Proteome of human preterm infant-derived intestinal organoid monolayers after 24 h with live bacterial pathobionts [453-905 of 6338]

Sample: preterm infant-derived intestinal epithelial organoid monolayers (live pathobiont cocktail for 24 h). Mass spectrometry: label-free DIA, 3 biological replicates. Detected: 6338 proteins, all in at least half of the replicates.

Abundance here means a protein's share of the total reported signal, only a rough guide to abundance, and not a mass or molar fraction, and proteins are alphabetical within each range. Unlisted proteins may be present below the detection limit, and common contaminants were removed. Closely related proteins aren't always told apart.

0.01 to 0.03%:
ABCB1, ATP-dependent translocase ABCB1 [P08183]
ABCD3, ATP-binding cassette sub-family D member 3 [P28288]
ACADS, Short-chain specific acyl-CoA dehydrogenase, mitochondrial [P16219]
ACO1, Cytoplasmic aconitate hydratase [P21399]
ACSL1, Long-chain-fatty-acid--CoA ligase 1 [P33121]
ACSL3, Fatty acid CoA ligase Acsl3 [O95573]
ACTN1, Alpha-actinin-1 [P12814]
ADD1, Alpha-adducin [P35611]
ADH5, Alcohol dehydrogenase class-3 [P11766]
ADSS2, Adenylosuccinate synthetase isozyme 2 [P30520]
AGR3, Anterior gradient protein 3 [Q8TD06]
AHCY, Adenosylhomocysteinase [P23526]
AIFM1, Apoptosis-inducing factor 1, mitochondrial [O95831]
AK3, GTP:AMP phosphotransferase AK3, mitochondrial [Q9UIJ7]
ALDH7A1, Alpha-aminoadipic semialdehyde dehydrogenase [P49419]
ALDH9A1, 4-trimethylaminobutyraldehyde dehydrogenase [P49189]
AP1B1, AP-1 complex subunit beta-1 [Q10567]
AP2B1/AP1B1, AP-2 complex subunit beta [P63010]
AP2M1, AP-2 complex subunit mu [Q96CW1]
AP2S1, AP-2 complex subunit sigma [P53680]
AP3S1, AP-3 complex subunit sigma-1 [Q92572]
APEH, Acylamino-acid-releasing enzyme [P13798]
APEX1, DNA repair nuclease/redox regulator APEX1 [P27695]
APRT, Adenine phosphoribosyltransferase [P07741]
ARF6, ADP-ribosylation factor 6 [P62330]
ARPC1B, Actin-related protein 2/3 complex subunit 1B [O15143]
ARPC5, Actin-related protein 2/3 complex subunit 5 [O15511]
ARPC5L, Actin-related protein 2/3 complex subunit 5-like protein [Q9BPX5]
ASL, Argininosuccinate lyase [P04424]
ASS1, Argininosuccinate synthase [P00966]
ATIC, Bifunctional purine biosynthesis protein ATIC [P31939]
ATP5F1D, ATP synthase F(1) complex subunit delta, mitochondrial [P30049]
ATP5F1E/ATP5F1EP2, ATP synthase F(1) complex subunit epsilon, mitochondrial [P56381]
ATP5IF1, ATPase inhibitor, mitochondrial [Q9UII2]
ATP5MK, ATP synthase F(0) complex subunit k, mitochondrial [Q96IX5]
ATP5PB, ATP synthase peripheral stalk subunit b, mitochondrial [P24539]
ATP6V1B2, V-type proton ATPase subunit B, brain isoform [P21281]
ATP6V1E1, V-type proton ATPase subunit E 1 [P36543]
BAZ1A, Bromodomain adjacent to zinc finger domain protein 1A [Q9NRL2]
BDH1, D-beta-hydroxybutyrate dehydrogenase, mitochondrial [Q02338]
BPNT1, 3'(2'),5'-bisphosphate nucleotidase 1 [O95861]
BZW1, eIF5-mimic protein 2 [Q7L1Q6]
C11orf54, Ester hydrolase C11orf54 [Q9H0W9]
C1QBP, Complement component 1 Q subcomponent-binding protein, mitochondrial [Q07021]
CA2, Carbonic anhydrase 2 [P00918]
CALML4, Calmodulin-like protein 4 [Q96GE6]
CAPN1, Calpain-1 catalytic subunit [P07384]
CAPZA2, F-actin-capping protein subunit alpha-2 [P47755]
CASP7, Caspase-7 [P55210]
CAT, Catalase [P04040]
CCT2, T-complex protein 1 subunit beta [P78371]
CCT5, T-complex protein 1 subunit epsilon [P48643]
CCT6A, T-complex protein 1 subunit zeta [P40227]
CCT7, T-complex protein 1 subunit eta [Q99832]
CD2AP, CD2-associated protein [Q9Y5K6]
CDA, Cytidine deaminase [P32320]
CDHR5, Cadherin-related family member 5 [Q9HBB8]
CEP85L, Centrosomal protein of 85 kDa-like [Q5SZL2]
CEPT1, Choline/ethanolaminephosphotransferase 1 [Q9Y6K0]
CHMP4B, Charged multivesicular body protein 4b [Q9H444]
CLDN3, Claudin-3 [O15551]
CLIC6, Chloride intracellular channel protein 6 [Q96NY7]
CLTA, Clathrin light chain A [P09496]
CMAS, N-acylneuraminate cytidylyltransferase [Q8NFW8]
COPB2, Coatomer subunit beta' [P35606]
COPG1, Coatomer subunit gamma-1 [Q9Y678]
COPZ1, Coatomer subunit zeta-1 [P61923]
CORO1B, Coronin-1B [Q9BR76]
CORO1C, Coronin-1C [Q9ULV4]
CORO2A, Coronin-2A [Q92828]
COTL1, Coactosin-like protein [Q14019]
COX5A, Cytochrome c oxidase subunit 5A, mitochondrial [P20674]
COX5B, Cytochrome c oxidase subunit 5B, mitochondrial [P10606]
COX6B1, Cytochrome c oxidase subunit 6B1 [P14854]
COX7A2, Cytochrome c oxidase subunit 7A2, mitochondrial [P14406]
COX7B, Cytochrome c oxidase subunit 7B, mitochondrial [P24311]
CPD, Carboxypeptidase D [O75976]
CPT1A, Carnitine O-palmitoyltransferase 1, liver isoform [P50416]
CRKL, Crk-like protein [P46109]
CRYL1, Lambda-crystallin homolog [Q9Y2S2]
CTNNA2/CTNNA1, Catenin alpha-2 [P26232]
CTNNB1, Catenin beta-1 [P35222]
CTSZ, Cathepsin Z [Q9UBR2]
CTTN, Src substrate cortactin [Q14247]
CYB5A, Cytochrome b5 [P00167]
CYB5B, Cytochrome b5 type B [O43169]
CYBRD1, Plasma membrane ascorbate-dependent reductase CYBRD1 [Q53TN4]
CYP51A1, Lanosterol 14-alpha demethylase [Q16850]
CYSTM1, Cysteine-rich and transmembrane domain-containing protein 1 [Q9H1C7]
DARS1, Aspartate--tRNA ligase, cytoplasmic [P14868]
DBI, Acyl-CoA-binding protein [P07108]
DBT, Lipoamide acyltransferase component of branched-chain alpha-keto acid dehydrogenase complex, mitochondrial [P11182]
DDAH1, N(G),N(G)-dimethylarginine dimethylaminohydrolase 1 [O94760]
DDX3X/DDX3Y, ATP-dependent RNA helicase DDX3X [O00571]
DECR1, 2,4-dienoyl-CoA reductase [(3E)-enoyl-CoA-producing], mitochondrial [Q16698]
DGAT1, Diacylglycerol O-acyltransferase 1 [O75907]
DHCR24, Delta(24)-sterol reductase [Q15392]
DHRS11, Dehydrogenase/reductase SDR family member 11 [Q6UWP2]
DHRS7, Dehydrogenase/reductase SDR family member 7 [Q9Y394]
DHX9, ATP-dependent RNA helicase A [Q08211]
DIAPH1, Protein diaphanous homolog 1 [O60610]
DLD, Dihydrolipoyl dehydrogenase, mitochondrial [P09622]
DNAJB1, DnaJ homolog subfamily B member 1 [P25685]
DPM1, Dolichol-phosphate mannosyltransferase subunit 1 [O60762]
DYNC1H1, Cytoplasmic dynein 1 heavy chain 1 [Q14204]
DYNLL1/DYNLL2, Dynein light chain 1, cytoplasmic [P63167]
DYNLRB1, Dynein light chain roadblock-type 1 [Q9NP97]
ECI1, Enoyl-CoA delta isomerase 1, mitochondrial [P42126]
EEF1B2, Elongation factor 1-beta [P24534]
EEF1D, Elongation factor 1-delta [P29692]
EIF3A, Eukaryotic translation initiation factor 3 subunit A [Q14152]
EIF3B, Eukaryotic translation initiation factor 3 subunit B [P55884]
EIF4A1, Eukaryotic initiation factor 4A-I [P60842]
EIF4A2, Eukaryotic initiation factor 4A-II [Q14240]
EIF6, Eukaryotic translation initiation factor 6 [P56537]
EML4, Echinoderm microtubule-associated protein-like 4 [Q9HC35]
ENO2, Gamma-enolase [P09104]
EPB41L2, Band 4.1-like protein 2 [O43491]
EPS8, Epidermal growth factor receptor kinase substrate 8 [Q12929]
EPS8L2, Epidermal growth factor receptor kinase substrate 8-like protein 2 [Q9H6S3]
EPS8L3, Epidermal growth factor receptor kinase substrate 8-like protein 3 [Q8TE67]
ERG28, Ergosterol biosynthetic protein 28 homolog [Q9UKR5]
ERMP1, Endoplasmic reticulum metallopeptidase 1 [Q7Z2K6]
ESYT1, Extended synaptotagmin-1 [Q9BSJ8]
FABP2, Fatty acid-binding protein, intestinal [P12104]
FABP5, Fatty acid-binding protein 5 [Q01469]
FABP6, Gastrotropin [P51161]
FAM162A, Protein FAM162A [Q96A26]
FARSB, Phenylalanine--tRNA ligase beta subunit [Q9NSD9]
FAU, Ubiquitin-like FUBI-ribosomal protein eS30 fusion protein [P62861]
FBP1, Fructose-1,6-bisphosphatase 1 [P09467]
FH, Fumarate hydratase, mitochondrial [P07954]
FHL2, Four and a half LIM domains protein 2 [Q14192]
FKBP2, Peptidyl-prolyl cis-trans isomerase FKBP2 [P26885]
FKBP3, Peptidyl-prolyl cis-trans isomerase FKBP3 [Q00688]
FKBP4, Peptidyl-prolyl cis-trans isomerase FKBP4 [Q02790]
FLNA, Filamin-A [P21333]
FUCA1, Tissue alpha-L-fucosidase [P04066]
GAA, Lysosomal alpha-glucosidase [P10253]
GAK, Cyclin-G-associated kinase [O14976]
GALE, UDP-glucose 4-epimerase [Q14376]
GATD3, Glutamine amidotransferase-like class 1 domain-containing protein 3, mitochondrial [P0DPI2]
GBF1, Golgi-specific brefeldin A-resistance guanine nucleotide exchange factor 1 [Q92538]
GDA, Guanine deaminase [Q9Y2T3]
GDI1, Rab GDP dissociation inhibitor alpha [P31150]
GLB1, Beta-galactosidase [P16278]
GLOD4, Glyoxalase domain-containing protein 4 [Q9HC38]
GLRX, Glutaredoxin-1 [P35754]
GNA14/GNA11/GNAQ, Guanine nucleotide-binding protein subunit alpha-14 [O95837]
GNAI2, Guanine nucleotide-binding protein G(i) subunit alpha-2 [P04899]
GNAI3, Guanine nucleotide-binding protein G(i) subunit alpha-3 [P08754]
GNAS, Guanine nucleotide-binding protein G(s) subunit alpha isoforms short [P63092]
GNB1, Guanine nucleotide-binding protein G(I)/G(S)/G(T) subunit beta-1 [P62873]
GNG12, Guanine nucleotide-binding protein G(I)/G(S)/G(O) subunit gamma-12 [Q9UBI6]
GOT2, Aspartate aminotransferase, mitochondrial [P00505]
GPD2, Glycerol-3-phosphate dehydrogenase, mitochondrial [P43304]
GPRC5A, Retinoic acid-induced protein 3 [Q8NFJ5]
GPX4, Phospholipid hydroperoxide glutathione peroxidase GPX4 [P36969]
GSR, Glutathione reductase, mitochondrial [P00390]
GSS, Glutathione synthetase [P48637]
GSTK1, Glutathione S-transferase kappa 1 [Q9Y2Q3]
H2AC21, Histone H2A type 2-B [Q8IUE6]
HADH, Hydroxyacyl-coenzyme A dehydrogenase, mitochondrial [Q16836]
HDHD3, Haloacid dehalogenase-like hydrolase domain-containing protein 3 [Q9BSH5]
HEBP1, Heme-binding protein 1 [Q9NRV9]
HIBADH, 3-hydroxyisobutyrate dehydrogenase, mitochondrial [P31937]
HINT1, Adenosine 5'-monophosphoramidase HINT1 [P49773]
HKDC1, Hexokinase HKDC1 [Q2TB90]
HLA-C, HLA class I histocompatibility antigen, C alpha chain [P10321]
HMGB1, High mobility group protein B1 [P09429]
HMGCL, Hydroxymethylglutaryl-CoA lyase, mitochondrial [P35914]
HMGCS1, Hydroxymethylglutaryl-CoA synthase, cytoplasmic [Q01581]
HNRNPA3, Heterogeneous nuclear ribonucleoprotein A3 [P51991]
HNRNPF, Heterogeneous nuclear ribonucleoprotein F [P52597]
HNRNPH1, Heterogeneous nuclear ribonucleoprotein H [P31943]
HNRNPH2, Heterogeneous nuclear ribonucleoprotein H2 [P55795]
HNRNPH3, Heterogeneous nuclear ribonucleoprotein H3 [P31942]
HNRNPL, Heterogeneous nuclear ribonucleoprotein L [P14866]
HNRNPM, Heterogeneous nuclear ribonucleoprotein M [P52272]
HNRNPR, Heterogeneous nuclear ribonucleoprotein R [O43390]
HNRNPUL2, Heterogeneous nuclear ribonucleoprotein U-like protein 2 [Q1KMD3]
HP1BP3, Heterochromatin protein 1-binding protein 3 [Q5SSJ5]
HSD17B10, 3-hydroxyacyl-CoA dehydrogenase type-2 [Q99714]
HSPA4, Heat shock 70 kDa protein 4 [P34932]
HSPB1, Heat shock protein beta-1 [P04792]
HSPG2, Basement membrane-specific heparan sulfate proteoglycan core protein [P98160]
IDH3A, Isocitrate dehydrogenase [NAD] subunit alpha, mitochondrial [P50213]
IGF2BP2, Insulin-like growth factor 2 mRNA-binding protein 2 [Q9Y6M1]
ILF3, Interleukin enhancer-binding factor 3 [Q12906]
ILVBL, 2-hydroxyacyl-CoA lyase 2 [A1L0T0]
IMMT, MICOS complex subunit MIC60 [Q16891]
IMPA1, Inositol monophosphatase 1 [P29218]
INF2, Inverted formin-2 [Q27J81]
ISOC1, Isochorismatase domain-containing protein 1 [Q96CN7]
ITGA6, Integrin alpha-6 [P23229]
ITGB4, Integrin beta-4 [P16144]
KHSRP, Far upstream element-binding protein 2 [Q92945]
KIF5B, Kinesin-1 heavy chain [P33176]
LAD1, Ladinin-1 [O00515]
LAMA1, Laminin subunit alpha-1 [P25391]
LAMB1, Laminin subunit beta-1 [P07942]
LAP3, Cytosol aminopeptidase [P28838]
LGALS1, Galectin-1 [P09382]
LMAN1, Protein ERGIC-53 [P49257]
LMAN2, Vesicular integral-membrane protein VIP36 [Q12907]
LMNB1, Lamin-B1 [P20700]
LMO7, LIM domain only protein 7 [Q8WWI1]
LRRC1, Leucine-rich repeat-containing protein 1 [Q9BTT6]
LRRC59, Leucine-rich repeat-containing protein 59 [Q96AG4]
LTA4H, Leukotriene A-4 hydrolase [P09960]
LYPLA2, Acyl-protein thioesterase 2 [O95372]
MANF, Mesencephalic astrocyte-derived neurotrophic factor [P55145]
MARCKS, Myristoylated alanine-rich C-kinase substrate [P29966]
MARS1, Methionine--tRNA ligase, cytoplasmic [P56192]
MBOAT7, Membrane-bound acylglycerophosphatidylinositol O-acyltransferase MBOAT7 [Q96N66]
MGST1, Microsomal glutathione S-transferase 1 [P10620]
MLEC, Malectin [Q14165]
MOGS, Mannosyl-oligosaccharide glucosidase [Q13724]
MPST, 3-mercaptopyruvate sulfurtransferase [P25325]
MYDGF, Myeloid-derived growth factor [Q969H8]
MYO15B, Unconventional myosin-XVB [Q96JP2]
MYO1C, Unconventional myosin-Ic [O00159]
MYO1D, Unconventional myosin-Id [O94832]
MYO6, Unconventional myosin-VI [Q9UM54]
MYO7B, Unconventional myosin-VIIb [Q6PIF6]
NACA, Nascent polypeptide-associated complex subunit alpha, muscle-specific form [E9PAV3]
NAMPT, Nicotinamide phosphoribosyltransferase [P43490]
NANS, N-acetylneuraminate-9-phosphate synthase [Q9NR45]
NARS1, Asparagine--tRNA ligase, cytoplasmic [O43776]
NCL, Nucleolin [P19338]
NDUFA11, NADH dehydrogenase [ubiquinone] 1 alpha subcomplex subunit 11 [Q86Y39]
NDUFA13, NADH dehydrogenase [ubiquinone] 1 alpha subcomplex subunit 13 [Q9P0J0]
NDUFA9, NADH dehydrogenase [ubiquinone] 1 alpha subcomplex subunit 9, mitochondrial [Q16795]
NDUFB4, NADH dehydrogenase [ubiquinone] 1 beta subcomplex subunit 4 [O95168]
NDUFV1, NADH dehydrogenase [ubiquinone] flavoprotein 1, mitochondrial [P49821]
NDUFV2, NADH dehydrogenase [ubiquinone] flavoprotein 2, mitochondrial [P19404]
NIBAN2, Protein Niban 2 [Q96TA1]
NID1, Nidogen-1 [P14543]
NIPSNAP1, Protein NipSnap homolog 1 [Q9BPW8]
NME2, Nucleoside diphosphate kinase B [P22392]
NONO, Non-POU domain-containing octamer-binding protein [Q15233]
NPC2, NPC intracellular cholesterol transporter 2 [P61916]
NPEPPS, Puromycin-sensitive aminopeptidase [P55786]
NPM1, Nucleophosmin [P06748]
NQO1, NAD(P)H dehydrogenase [quinone] 1 [P15559]
NUP58, Nucleoporin p58/p45 [Q9BVL2]
NUP93, Nuclear pore complex protein Nup93 [Q8N1F7]
NUTF2, Nuclear transport factor 2 [P61970]
OAT, Ornithine aminotransferase, mitochondrial [P04181]
OGDH, 2-oxoglutarate dehydrogenase complex component E1 [Q02218]
OLA1, Obg-like ATPase 1 [Q9NTK5]
OSTC, Oligosaccharyltransferase complex subunit OSTC [Q9NRP0]
P4HTM, Transmembrane prolyl 4-hydroxylase [Q9NXG6]
PA2G4, Proliferation-associated protein 2G4 [Q9UQ80]
PAFAH1B1, Platelet-activating factor acetylhydrolase IB subunit beta [P43034]
PAICS, Bifunctional phosphoribosylaminoimidazole carboxylase/phosphoribosylaminoimidazole succinocarboxamide synthetase [P22234]
PARP4, Protein mono-ADP-ribosyltransferase PARP4 [Q9UKK3]
PCBD1, Pterin-4-alpha-carbinolamine dehydratase [P61457]
PCBP2, Poly(rC)-binding protein 2 [Q15366]
PCBP4/PCBP1/PCBP2, Poly(rC)-binding protein 4 [P57723]
PDHA1, Pyruvate dehydrogenase E1 component subunit alpha, somatic form, mitochondrial [P08559]
PDHB, Pyruvate dehydrogenase E1 component subunit beta, mitochondrial [P11177]
PDLIM5, PDZ and LIM domain protein 5 [Q96HC4]
PDXDC1, Pyridoxal-dependent decarboxylase domain-containing protein 1 [Q6P996]
PDXK, Pyridoxal kinase [O00764]
PGD, 6-phosphogluconate dehydrogenase, decarboxylating [P52209]
PGRMC2, Membrane-associated progesterone receptor component 2 [O15173]
PICALM, Phosphatidylinositol-binding clathrin assembly protein [Q13492]
PLCB3, 1-phosphatidylinositol 4,5-bisphosphate phosphodiesterase beta-3 [Q01970]
PLOD2, Procollagen-lysine,2-oxoglutarate 5-dioxygenase 2 [O00469]
PLOD3, Multifunctional procollagen lysine hydroxylase and glycosyltransferase LH3 [O60568]
POF1B, Protein POF1B [Q8WVV4]
PON2, Serum paraoxonase/arylesterase 2 [Q15165]
PPP1CC/PPP1CA/PPP1CB, Serine/threonine-protein phosphatase PP1-gamma catalytic subunit [P36873]
PPP2R1A, Serine/threonine-protein phosphatase 2A 65 kDa regulatory subunit A alpha isoform [P30153]
PRDX4, Peroxiredoxin-4 [Q13162]
PREP, Prolyl endopeptidase [P48147]
PRRC1, Protein PRRC1 [Q96M27]
PRSS8, Prostasin [Q16651]
PSMA1, Proteasome subunit alpha type-1 [P25786]
PSMA2, Proteasome subunit alpha type-2 [P25787]
PSMA4, Proteasome subunit alpha type-4 [P25789]
PSMA5, Proteasome subunit alpha type-5 [P28066]
PSMA6, Proteasome subunit alpha type-6 [P60900]
PSMA7, Proteasome subunit alpha type-7 [O14818]
PSMB3, Proteasome subunit beta type-3 [P49720]
PSMB4, Proteasome subunit beta type-4 [P28070]
PSMB6, Proteasome subunit beta type-6 [P28072]
PSMB7, Proteasome subunit beta type-7 [Q99436]
PSMC1, 26S proteasome regulatory subunit 4 [P62191]
PSMC2, 26S proteasome regulatory subunit 7 [P35998]
PSMC3, 26S proteasome regulatory subunit 6A [P17980]
PSMC5, 26S proteasome regulatory subunit 8 [P62195]
PSMD11, 26S proteasome non-ATPase regulatory subunit 11 [O00231]
PSMD13, 26S proteasome non-ATPase regulatory subunit 13 [Q9UNM6]
PSMD2, 26S proteasome non-ATPase regulatory subunit 2 [Q13200]
PTBP2, Polypyrimidine tract-binding protein 2 [Q9UKA9]
PTGR1, Prostaglandin reductase 1 [Q14914]
PTPRF, Receptor-type tyrosine-protein phosphatase F [P10586]
PYGB, Glycogen phosphorylase, brain form [P11216]
RAB10, Ras-related protein Rab-10 [P61026]
RAB14, Ras-related protein Rab-14 [P61106]
RAB1B, Ras-related protein Rab-1B [Q9H0U4]
RAB25, Ras-related protein Rab-25 [P57735]
RAB2A, Ras-related protein Rab-2A [P61019]
RAB33B, Ras-related protein Rab-33B [Q9H082]
RAB5C, Ras-related protein Rab-5C [P51148]
RAB6A, Ras-related protein Rab-6A [P20340]
RAB8A, Ras-related protein Rab-8A [P61006]
RAD23B, UV excision repair protein RAD23 homolog B [P54727]
RALB, Ras-related protein Ral-B [P11234]
RANBP1, Ran-specific GTPase-activating protein [P43487]
RARS1, Arginine--tRNA ligase, cytoplasmic [P54136]
RBMX/RBMXL1, RNA-binding motif protein, X chromosome [P38159]
RDH11, Retinol dehydrogenase 11 [Q8TC12]
REEP6, Receptor expression-enhancing protein 6 [Q96HR9]
RETSAT, All-trans-retinol 13,14-reductase [Q6NUM9]
RHOA, Transforming protein RhoA [P61586]
RNH1, Ribonuclease inhibitor [P13489]
RNPEP, Aminopeptidase B [Q9H4A4]
RPL10, Large ribosomal subunit protein uL16 [P27635]
RPL10A, Large ribosomal subunit protein uL1 [P62906]
RPL13A, Large ribosomal subunit protein uL13 [P40429]
RPL15, Large ribosomal subunit protein eL15 [P61313]
RPL17, Large ribosomal subunit protein uL22 [P18621]
RPL18A, Large ribosomal subunit protein eL20 [Q02543]
RPL19, Large ribosomal subunit protein eL19 [P84098]
RPL21, Large ribosomal subunit protein eL21 [P46778]
RPL23A, Large ribosomal subunit protein uL23 [P62750]
RPL24, Large ribosomal subunit protein eL24 [P83731]
RPL26/RPL26L1, Large ribosomal subunit protein uL24 [P61254]
RPL27, Large ribosomal subunit protein eL27 [P61353]
RPL29, Large ribosomal subunit protein eL29 [P47914]
RPL3, Large ribosomal subunit protein uL3 [P39023]
RPL32, Large ribosomal subunit protein eL32 [P62910]
RPL34, Large ribosomal subunit protein eL34 [P49207]
RPL35, Large ribosomal subunit protein uL29 [P42766]
RPL38, Large ribosomal subunit protein eL38 [P63173]
RPL39, Large ribosomal subunit protein eL39 [P62891]
RPL9, Large ribosomal subunit protein uL6 [P32969]
RPS11, Small ribosomal subunit protein uS17 [P62280]
RPS12, Small ribosomal subunit protein eS12 [P25398]
RPS15, Small ribosomal subunit protein uS19 [P62841]
RPS16, Small ribosomal subunit protein uS9 [P62249]
RPS17, Small ribosomal subunit protein eS17 [P08708]
RPS19, Small ribosomal subunit protein eS19 [P39019]
RPS20, Small ribosomal subunit protein uS10 [P60866]
RPS24, Small ribosomal subunit protein eS24 [P62847]
RPS27/RPS27L, Small ribosomal subunit protein eS27 [P42677]
RPS29, Small ribosomal subunit protein uS14 [P62273]
RPS4Y1/RPS4X/RPS4Y2, Small ribosomal subunit protein eS4, Y isoform 1 [P22090]
RPS6KA1, Ribosomal protein S6 kinase alpha-1 [Q15418]
RRBP1, Ribosome-binding protein 1 [Q9P2E9]
RUVBL1, RuvB-like 1 [Q9Y265]
S100A16, Protein S100-A16 [Q96FQ6]
SAR1A, Small COPII coat GTPase SAR1A [Q9NR31]
SAR1B, Small COPII coat GTPase SAR1B [Q9Y6B6]
SARS1, Serine--tRNA ligase, cytoplasmic [P49591]
SCARB2, Lysosome membrane protein 2 [Q14108]
SCIN, Scinderin [Q9Y6U3]
SDHA, Succinate dehydrogenase [ubiquinone] flavoprotein subunit, mitochondrial [P31040]
SEC23A, Protein transport protein Sec23A [Q15436]
SEC24A, Protein transport protein Sec24A [O95486]
SEC31A, Protein transport protein Sec31A [O94979]
SEPTIN2, Septin-2 [Q15019]
SEPTIN7, Septin-7 [Q16181]
SEPTIN9, Septin-9 [Q9UHD8]
SERPINB9, Serpin B9 [P50453]
SERPINH1, Serpin H1 [P50454]
SFPQ, Splicing factor, proline- and glutamine-rich [P23246]
SFXN3, Sideroflexin-3 [Q9BWM7]
SH3BGRL2, SH3 domain-binding glutamic acid-rich-like protein 2 [Q9UJC5]
SHMT2, Serine hydroxymethyltransferase, mitochondrial [P34897]
SLC25A4/SLC25A6, ADP/ATP translocase 1 [P12235]
SLC25A6, ADP/ATP translocase 3 [P12236]
SLC2A1, Solute carrier family 2, facilitated glucose transporter member 1 [P11166]
SLC39A4, Zinc transporter ZIP4 [Q6P5W5]
SLC67A1, Solute carrier family 67 member A1 [Q96BI1]
SLC6A8, Sodium- and chloride-dependent creatine transporter 1 [P48029]
SND1, Staphylococcal nuclease domain-containing protein 1 [Q7KZF4]
SNRPB/SNRPN, Small nuclear ribonucleoprotein-associated proteins B and B' [P14678]
SNRPD3, Small nuclear ribonucleoprotein Sm D3 [P62318]
SNRPGP15/SNRPG, Putative small nuclear ribonucleoprotein G-like protein 15 [A8MWD9]
SNX8, Sorting nexin-8 [Q9Y5X2]
SOD2, Superoxide dismutase [Mn], mitochondrial [P04179]
SORD, Sorbitol dehydrogenase [Q00796]
SPTBN2/SPTBN1, Spectrin beta chain, non-erythrocytic 2 [O15020]
SQLE, Squalene monooxygenase [Q14534]
SRP9, Signal recognition particle 9 kDa protein [P49458]
SRSF1, Serine/arginine-rich splicing factor 1 [Q07955]
SRSF7, Serine/arginine-rich splicing factor 7 [Q16629]
SSBP1, Single-stranded DNA-binding protein, mitochondrial [Q04837]
SSR3, Translocon-associated protein subunit gamma [Q9UNL2]
ST13, Hsc70-interacting protein [P50502]
STBD1, Starch-binding domain-containing protein 1 [O95210]
STK39, STE20/SPS1-related proline-alanine-rich protein kinase [Q9UEW8]
STOM, Stomatin [P27105]
STT3A, Dolichyl-diphosphooligosaccharide--protein glycosyltransferase subunit STT3A [P46977]
STT3B, Dolichyl-diphosphooligosaccharide--protein glycosyltransferase subunit STT3B [Q8TCJ2]
SUB1, Activated RNA polymerase II transcriptional coactivator p15 [P53999]
SUCLG1, Succinate--CoA ligase [ADP/GDP-forming] subunit alpha, mitochondrial [P53597]
SUCLG2, Succinate--CoA ligase [GDP-forming] subunit beta, mitochondrial [Q96I99]
SUMO3/SUMO2, Small ubiquitin-related modifier 3 [P55854]
SUN2, SUN domain-containing protein 2 [Q9UH99]
SYNCRIP, Heterogeneous nuclear ribonucleoprotein Q [O60506]
TBCA, Tubulin-specific chaperone A [O75347]
TES, Testin [Q9UGI8]
TFG, Protein TFG [Q92734]
TFRC, Transferrin receptor protein 1 [P02786]
TINAGL1, Tubulointerstitial nephritis antigen-like [Q9GZM7]
TJP2, Tight junction protein 2 [Q9UDY2]
TLN1, Talin-1 [Q9Y490]
TM9SF2, Transmembrane 9 superfamily member 2 [Q99805]
TMED2, Transmembrane emp24 domain-containing protein 2 [Q15363]
TMED4, Transmembrane emp24 domain-containing protein 4 [Q7Z7H5]
TMED7, Transmembrane emp24 domain-containing protein 7 [Q9Y3B3]
TMED9, Transmembrane emp24 domain-containing protein 9 [Q9BVK6]
TMEM109, Voltage-gated monoatomic cation channel TMEM109 [Q9BVC6]
TMEM205, Transmembrane protein 205 [Q6UW68]
TMEM97, Sigma intracellular receptor 2 [Q5BJF2]
TMOD3, Tropomodulin-3 [Q9NYL9]
TOR1AIP1, Torsin-1A-interacting protein 1 [Q5JTV8]
TPD52, Tumor protein D52 [P55327]
TPM1, Tropomyosin alpha-1 chain [P09493]
TPP1, Tripeptidyl-peptidase 1 [O14773]
TRA2B, Transformer-2 protein homolog beta [P62995]
TRPM4, Transient receptor potential cation channel subfamily M member 4 [Q8TD43]
TSPAN1, Tetraspanin-1 [O60635]
TTLL12, Tubulin--tyrosine ligase-like protein 12 [Q14166]
TUT4, Terminal uridylyltransferase 4 [Q5TAX3]
TWF1, Twinfilin-1 [Q12792]
TXNDC12, Thioredoxin domain-containing protein 12 [O95881]
TXNDC5, Thioredoxin domain-containing protein 5 [Q8NBS9]
TXNRD1, Thioredoxin reductase 1, cytoplasmic [Q16881]
UBE2D3/UBE2D2, Ubiquitin-conjugating enzyme E2 D3 [P61077]
UBE2N, Ubiquitin-conjugating enzyme E2 N [P61088]
UBE2V1, Ubiquitin-conjugating enzyme E2 variant 1 [Q13404]
UBR4, E3 ubiquitin-protein ligase UBR4 [Q5T4S7]
UFM1, Ubiquitin-fold modifier 1 [P61960]
UGDH, UDP-glucose 6-dehydrogenase [O60701]
UGGT1, UDP-glucose:glycoprotein glucosyltransferase 1 [Q9NYU2]
UGT1A10, UDP-glucuronosyltransferase 1A10 [Q9HAW8]
UQCR10, Cytochrome b-c1 complex subunit 9 [Q9UDW1]
UQCRQ, Cytochrome b-c1 complex subunit 8 [O14949]
USO1, General vesicular transport factor p115 [O60763]
VAMP2/VAMP3, Vesicle-associated membrane protein 2 [P63027]
VILL, Villin-like protein [O15195]
VPS26A, Vacuolar protein sorting-associated protein 26A [O75436]
XPNPEP1, Xaa-Pro aminopeptidase 1 [Q9NQW7]
XRCC6, X-ray repair cross-complementing protein 6 [P12956]
YARS1, Tyrosine--tRNA ligase, cytoplasmic [P54577]
YWHAB, 14-3-3 protein beta/alpha [P31946]
YWHAH, 14-3-3 protein eta [Q04917]